beta-Leucine

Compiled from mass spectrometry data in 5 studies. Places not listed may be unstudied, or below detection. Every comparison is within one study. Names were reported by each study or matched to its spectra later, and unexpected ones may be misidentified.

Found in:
* head (Drosophila melanogaster) | 1 study
* blood plasma (Homo sapiens) | 1 study
* macrophages (Mus musculus) | 1 study
* colon (Mus musculus) | 1 study
* urine (Rattus norvegicus) | 1 study